== Stool metabolite changes between week 1 and week 2 after diagnosis of primary C. difficile infection in humans ==

Stool from people with a first, uncomplicated Clostridioides difficile infection was compared between about two weeks and about one week after diagnosis using untargeted LC-MS metabolomics. Standard antibiotic therapy for C. difficile depletes much of the gut microbiota, which normally deconjugates and modifies host bile acids.

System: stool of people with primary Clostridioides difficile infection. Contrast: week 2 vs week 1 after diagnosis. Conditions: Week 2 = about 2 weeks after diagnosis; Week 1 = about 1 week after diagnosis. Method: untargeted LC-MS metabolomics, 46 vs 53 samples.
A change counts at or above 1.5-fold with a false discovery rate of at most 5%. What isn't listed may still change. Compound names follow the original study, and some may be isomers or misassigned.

Of 898 compounds tested, 51 were higher and 41 lower in “Week 2” than in “Week 1”.

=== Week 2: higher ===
Isoursodeoxycholic acid sulfate: 6x, 39/45 agree, q=0.0001; 3-Dehydrochenodeoxycholic acid: 5.7x, 30/35 agree, q=0.0007; Ursodeoxycholic acid: 5.2x, 39/46 agree, q=0.005; Butyrylputrescine or Isobutyrylputrescine: 4.8x, 32/44 agree, q=0.02; N-Methylproline: 4.4x, 39/46 agree, q=0.006; 1-Methyl-5-imidazoleacetic acid: 3.7x, 36/46 agree, q=0.005; 3-Dehydrocholic acid: 3.4x, 32/39 agree, q=0.008; Indoleacetic acid: 3.3x, 39/45 agree, q=0.005; Isoursodeoxycholic acid: 3.3x, 35/44 agree, q=0.03; N,N-Dimethyl-5-aminovaleric acid: 2.8x, 33/46 agree, q=0.02; N-Acetylmuramic acid: 2.7x, 38/46 agree, q=0.005; 3-Methyl-2-oxopentanoic acid: 2.7x, 36/46 agree, q=0.004; 4-Methyl-2-oxopentanoic acid: 2.6x, 35/46 agree, q=0.004; Cholest-4-en-3-one: 2.6x, 32/45 agree, q=0.009; Xanthine: 2.4x, 35/46 agree, q=0.02; 5-Aminovaleric acid betaine: 2.3x, 37/46 agree, q=0.009; Leucylglycine: 2.2x, 23/27 agree, q=0.009; Glycylleucine: 2.2x, 37/46 agree, q=0.004; N-Acetyl-beta-alanine: 2.2x, 33/43 agree, q=0.005; Formiminoglutamic acid: 2.1x, 34/46 agree, q=0.009; Uridine: 2.1x, 34/46 agree, q=0.03; Indole-3-carboxaldehyde: 2.1x, 33/46 agree, q=0.03; 4-Ureidobutyric acid: 2.1x, 39/45 agree, q=0.007.
Glutamine: 2.1x, 42/46 agree, q=0.003; N2-Acetyllysine: 2.1x, 37/46 agree, q=0.009; Alanylleucine: 2x, 33/44 agree, q=0.006; Thymidine: 2x, 38/46 agree, q=0.02; 2-Oxoglutaric acid: 2x, 33/46 agree, q=0.005; Glutaminylleucine: 2x, 35/46 agree, q=0.02; Leucylglutamine (tentative): 1.9x, 35/44 agree, q=0.02; 4-Methylthio-2-oxobutanoic acid: 1.9x, 25/35 agree, q=0.04; Glycerophosphoglycerol: 1.9x, 37/46 agree, q=0.005; Hypoxanthine: 1.8x, 37/44 agree, q=0.009; Urocanic acid: 1.8x, 38/46 agree, q=0.05; 2'-Deoxyuridine: 1.8x, 34/45 agree, q=0.03; Androstenediol monosulfate: 1.8x, 33/44 agree, q=0.02; Lysine: 1.8x, 39/46 agree, q=0.005; Nicotinic acid: 1.7x, 39/46 agree, q=0.003; Hydroxymethylpyrimidine: 1.7x, 23/32 agree, q=0.05; N-Acetylglutamic acid: 1.7x, 35/46 agree, q=0.05; Guanine: 1.7x, 36/46 agree, q=0.04; Fucose: 1.7x, 37/45 agree, q=0.02; Sedoheptulose: 1.6x, 34/43 agree, q=0.03; Citrulline: 1.6x, 34/46 agree, q=0.01; Threonine: 1.6x, 37/46 agree, q=0.005; Pipecolic acid: 1.6x, 35/46 agree, q=0.02.
Glycylvaline: 1.6x, 33/46 agree, q=0.02; Serine: 1.6x, 37/46 agree, q=0.006; 4-Hydroxyphenylpyruvic acid: 1.6x, 32/45 agree, q=0.05; N-Acetylarginine: 1.5x, 33/44 agree, q=0.05; N-Acetylglucosamine or N-Acetylgalactosamine: 1.5x, 38/46 agree, q=0.03.

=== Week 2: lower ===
Prolylhydroxyproline: 7.6x, 26/29 agree, q=0.003; Glycocholic acid: 6.6x, 39/46 agree, q=0.003; Glycocholenic acid sulfate (tentative): 6.4x, 27/37 agree, q=0.005; Glycochenodeoxycholic acid 3-sulfate: 5.9x, 18/23 agree, q=0.04; Imidazolelactic acid: 5.2x, 33/46 agree, q=0.007; Betaine: 5x, 35/46 agree, q=0.0007; Histamine: 3.7x, 37/45 agree, q=0.01; Pentonic acid (tentative): 3.3x, 35/46 agree, q=0.005; Dihydrouracil: 3x, 15/19 agree, q=0.02; Nicotianamine: 3x, 33/46 agree, q=0.01; Phenyllactic acid: 2.9x, 36/45 agree, q=0.009.
1-Methyladenine: 2.8x, 34/46 agree, q=0.005; MGDG 18:3/18:3 (tentative): 2.6x, 17/20 agree, q=0.05; Glucuronic acid: 2.5x, 38/46 agree, q=0.004; Gluconic acid: 2.4x, 37/46 agree, q=0.02; DHA: 2.4x, 33/45 agree, q=0.03; Glycochenodeoxycholic acid: 2.4x, 37/45 agree, q=0.04; S-Carboxyethylcysteine: 2.4x, 29/39 agree, q=0.005; Succinylcarnitine: 2.4x, 31/43 agree, q=0.04; 2-Methylserine: 2.4x, 27/33 agree, q=0.009; N-Oleoylserine: 2.4x, 24/25 agree, q=0.003; Hydroxytrimethyllysine (tentative): 2.3x, 31/41 agree, q=0.003.
Arabonic acid or Xylonic acid: 2.3x, 36/46 agree, q=0.007; C-Glycosyltryptophan: 2.3x, 11/15 agree, q=0.01; Gulonic acid (tentative): 2.2x, 33/46 agree, q=0.02; Mevalonic acid: 2.2x, 33/46 agree, q=0.01; N-Acetylglycine: 2.2x, 36/46 agree, q=0.03; gamma-Glutamylvaline: 2.1x, 18/23 agree, q=0.04; Pheophorbide A: 2x, 32/37 agree, q=0.04; N6-Formyllysine: 2x, 29/31 agree, q=0.005; Hydroxyproline: 2x, 33/43 agree, q=0.04; Fructosyllysine: 2x, 36/46 agree, q=0.04; Biopterin: 1.9x, 23/29 agree, q=0.005.
Linolenoyl ethanolamide: 1.9x, 32/41 agree, q=0.02; N-Linoleoylglycine: 1.8x, 33/38 agree, q=0.007; Isovalerylglycine: 1.7x, 34/44 agree, q=0.009; Glycine: 1.7x, 34/46 agree, q=0.02; S-Methylcysteine: 1.6x, 34/41 agree, q=0.03; Ribonic acid: 1.6x, 33/46 agree, q=0.003; Vanillactic acid: 1.6x, 20/27 agree, q=0.02; Isobutyrylglycine: 1.6x, 24/31 agree, q=0.04.

Glycine-conjugated primary bile acids (glycocholic acid, glycochenodeoxycholic acid and its sulfate) fall, while ursodeoxycholic acid, isoursodeoxycholic acid sulfate and 3-dehydro bile acids rise. This pattern is consistent with returning bacterial bile acid metabolism. Treatment regimens were set by the clinical teams and were not uniform.